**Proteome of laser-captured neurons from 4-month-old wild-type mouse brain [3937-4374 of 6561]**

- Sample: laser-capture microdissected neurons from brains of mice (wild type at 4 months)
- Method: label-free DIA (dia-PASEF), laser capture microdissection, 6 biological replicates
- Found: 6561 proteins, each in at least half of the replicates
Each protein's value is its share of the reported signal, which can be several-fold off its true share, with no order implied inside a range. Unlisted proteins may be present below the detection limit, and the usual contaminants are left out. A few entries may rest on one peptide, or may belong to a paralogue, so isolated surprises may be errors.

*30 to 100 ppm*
- 2900026A02Rik
- Aaas
- Abca9
- Abcb9
- Abcc8
- Abcf3
- Acad12
- Acbd3
- Acot2
- Acp6
- Adcy3
- Adissp
- Afdn
- Afg1l
- Aida
- Akap17a
- Akap5
- Aldh1a1
- Anapc1
- Anapc5
- Ankh
- Ankrd29
- Ankrd34b
- Anln
- Anxa11
- Apc
- Aplf
- Arhgap21
- Arhgap33
- Arhgef17
- Arid1b
- Armh3
- Arpc1b
- Arpp21
- Atg13
- Atp2c1
- Atpaf2
- B3galt6
- Bag1
- Bid
- Bloc1s1
- Bmerb1
- Bud31
- Ca14
- Cacna1c
- Camlg
- Cars2
- Cbs
- Cbx5
- Ccar1
- Ccdc124
- Ccdc51
- Ccdc97
- Ccm2
- Cct6b
- Cdc16
- Cdc42se2
- Cdebp
- Cdh18
- Cers6
- Cfap418
- Cfdp1
- Chd2
- Chkb
- Chmp5
- Ckm
- Clcn4
- Clmn
- Cnih3
- Cnot7
- Cnr1
- Cntnap4
- Coq9
- Cox7a2l
- Cpeb3
- Cpsf1
- Crebbp
- Crnkl1
- Crtac1
- Cryz
- Cstf1
- Cul9
- Cxxc1
- Cyp2d22
- D430041D05Rik
- Daam1
- Dab1
- Dcx
- Dda1
- Ddhd1
- Ddx21
- Ddx56
- Dennd10
- Dennd4a
- Derpc
- Dhrs13
- Diaph2
- Dipk1b
- Dmap1
- Dmwd
- Dmxl1
- Dnajb12
- Dnajc9
- Dock9
- Dpy30
- Dusp14
- Dut
- Dym
- Dynll1
- Dynlrb1
- Efr3a
- Eif2b1
- Eif2d
- Eif4e2
- Emb
- Enpep
- Entpd5
- Entpd6
- Eny2
- Epdr1
- Erbb4
- Ercc4
- Erlin1
- Evi5l
- Fbxl15
- Fbxl4
- Fbxo42
- Fdx2
- Fgfr1op2
- Fip1l1
- Fn3k
- Fnbp1
- Fto
- Fubp3
- Fv1
- Gabrb1
- Gal3st3
- Galnt9
- Gatd1
- Gfpt1
- Gm5478
- Gmppa
- Golgb1
- Gpat4
- Gpcpd1
- Gpkow
- Gpr37
- Gramd4
- Grcc10
- Grik2
- Grsf1
- Gss
- Guk1
- H2bc22
- Hapln2
- Hbs1l
- Hdac3
- Hdac5
- Hecw1
- Helz
- Hemk2
- Hexim1
- Hhatl
- Hnrnpul1
- Hook1
- Hspa12b
- Hspa13
- Hspbp1
- Hspg2
- Hypk
- Ica1l
- Ikbip
- Il1rap
- Inppl1
- Ints11
- Ints6
- Iqgap2
- Isyna1
- Itch
- Jakmip1
- Jmy
- Kank4
- Kbtbd3
- Kcnh1
- Kcnj10
- Kcnj6
- Kcnn2
- Kcnq5
- Kcnt1
- Kidins220
- Kifc2
- Klhl9
- Kndc1
- Lama4
- Lama5
- Lamp1
- Lancl3
- Large1
- Larp4
- Larp4b
- Lims1
- Lin7b
- Lmtk2
- Lonrf2
- Lrrc24
- Lrrc4
- Lrrc40
- Lrrfip1
- Lrrtm2
- Lrtm2
- Lsm14b
- Lyplal1
- Lysmd1
- Lzts1
- M6pr
- Man2a2
- Map4k3
- Mars2
- Mia2
- Mideas
- Mief1
- Miga2
- Mkln1
- Mms19
- Mocs3
- Morn4
- Mrpl20
- Mrpl38
- Mrpl44
- Mrpl45
- Mrpl9
- Mrps2
- Mrps9
- Mrrf
- Msn
- Mtatp6
- Mtmr12
- Mtss2
- Mug1
- Myo1d
- Naa20
- Naxd
- Ncoa1
- Ncoa7
- Nectin1
- Nek6
- Nek9
- Nfyc
- Nhlrc2
- Nipa1
- Nit1
- Nog
- Nop10
- Nrbp1
- Nt5c3a
- Ntng1
- Nudc
- Nudt16l1
- Nup107
- Nup160
- Nup188
- Nup62
- Odr4
- Osgep
- Otud7a
- Pag1
- Pam
- Papss1
- Pcmtd2
- Pde10a
- Pde4b
- Pdzd11
- Pelo
- Pfkfb2
- Pgap4
- Phkb
- Phkg1
- Pigt
- Pip4p2
- Pitpnb
- Pkn1
- Plcl1
- Plekhm2
- Plppr3
- Pnkd
- Pnn
- Pogz
- Poldip3
- Polr2e
- Ppa2
- Ppig
- Ppox
- Ppp1r13b
- Ppp4r4
- Prkg2
- Prmt7
- Prpf3
- Prpf40b
- Prrc2a
- Prx
- Psme2
- Psmg2
- Ptk7
- Ptprn
- Ptprt
- Ptrhd1
- Retroviral nucleocapsid Gag protein p24 C-terminal domain-containing protein (Q8BV19)
- Ester hydrolase C11orf54 homolog (Q91V76)
- R3hdm2
- Rab30
- Rae1
- Ranbp6
- Raph1
- Rbm15b
- Rbm3
- Rgs17
- Rhbdd2
- Rheb
- Rhog
- Rhot2
- Rims4
- Rmc1
- Rnf11
- Rnf34
- Rps6kb1
- Rps6kc1
- Rragd
- Rusf1
- Saraf
- Sart1
- Satb1
- Scarb2
- Scfd2
- Scly
- Scrn2
- Sdk2
- Sec11a
- Seh1l
- Selenbp1
- Selenoo
- Sema4d
- Sephs1
- Setx
- Sgpl1
- Sirt3
- Slc23a2
- Slc25a10
- Slc25a42
- Slc27a2
- Slc33a1
- Slc4a3
- Slc6a7
- Slc7a8
- Slirp
- Smarcd3
- Spag9
- Sparcl1
- Spata2l
- Srcap
- Srsf12
- Ssbp1
- St3gal5
- Stat3
- Stau1
- Stim2
- Stmn2
- Supt4h1a/Supt4h1b
- Syap1
- Syndig1
- Syt13
- Taok1
- Tbc1d22b
- Tbc1d5
- Tbc1d7
- Tbc1d9b
- Tbcc
- Tbcd
- Tbck
- Tcf25
- Tex10
- Thoc5
- Thtpa
- Tlcd3b
- Tln2
- Tm7sf2
- Tmem163
- Tmem169
- Tmem177
- Tmod1
- Tmx1
- Tpgs1
- Tpp1
- Trappc12
- Trappc2
- Trip11
- Trp53i11
- Tstd3
- Ttc1
- Ttc3
- Ttc39c
- Tubgcp3
- Tyro3
- Uba5
- Ube2e2
- Ube3b
- Ubr5
- uc012bxm.1
- Ulk3
- Umps
- Unc119b
- Unc79
- Upf2
- Uqcc3
- Usp31
- Usp8
- Uvrag
- Vars2
- Vps9d1
- Vrk3
- Wac
- Wasf3
- Wdfy3
- Wdr24
- Wdr36
- Wdr41
- Wdr45
- Wdr70
- Wwc1
- Xpot
- Xrcc1
- Xrcc5
- Xrcc6
- Yipf5
- Ylpm1
- Zcchc17
- Zcchc18
- Zfr2
- Zwint